Staphylococcus aureus pbpA (Penicillin-binding protein 1)

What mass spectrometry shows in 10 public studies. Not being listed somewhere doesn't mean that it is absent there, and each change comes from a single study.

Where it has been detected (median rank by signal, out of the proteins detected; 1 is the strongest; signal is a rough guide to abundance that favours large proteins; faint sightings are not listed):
- cultured cells [#650 of 1400 (9 studies, middle half 570 to 800)]

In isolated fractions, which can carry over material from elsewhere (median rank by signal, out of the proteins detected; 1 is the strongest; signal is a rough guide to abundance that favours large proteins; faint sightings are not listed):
- cultured cells, culture medium [#340 of 1400 (1 study)]

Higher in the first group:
- crizotinib (0.5x MIC, 2 h) vs untreated — S. aureus Newman cultured in TSB — 1.5-fold (n=3)
- growth in milk vs growth on bovine serum — Staphylococcus aureus JE2 (MRSA) cultures grown on agar — 16-fold (n=5)

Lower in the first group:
- 6 µM L15 (5 h) vs DMSO — Staphylococcus aureus USA300 Lac (JE2) cells — 1.5-fold (n=4)
- growth on bovine serum vs growth on BHI — Staphylococcus aureus JE2 (MRSA) cultures grown on agar — 15-fold (n=5)